Compounds identified in feces of healthy adults given CYP phenotyping probe drugs

Stool samples were collected from healthy adult volunteers before and after they took drugs used to measure the activity of cytochrome P450 (CYP) enzymes, the liver enzymes that metabolize most medicines. The samples were profiled by untargeted liquid chromatography–tandem mass spectrometry, and compounds were named by matching fragment spectra to reference libraries. Samples from all time points are pooled here.

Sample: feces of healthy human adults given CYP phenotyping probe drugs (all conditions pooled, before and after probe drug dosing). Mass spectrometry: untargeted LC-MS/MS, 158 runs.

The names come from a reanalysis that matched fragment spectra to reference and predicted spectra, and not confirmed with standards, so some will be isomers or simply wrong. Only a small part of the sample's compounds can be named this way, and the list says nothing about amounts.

12-Ketolithocholic acid: identified in 78 of 158 runs; Tyrosine: identified in 48 of 158 runs; Piperine: identified in 9 of 158 runs; Glutamic acid: identified in 8 of 158 runs; Glycocholic acid: identified in 8 of 158 runs.

Bile acids stand out: 12-ketolithocholic acid is a secondary bile acid made by gut bacteria from deoxycholic acid, and glycocholic acid is a conjugated primary bile acid secreted in bile. Piperine, the pungent alkaloid of black pepper, comes from the diet rather than from human metabolism.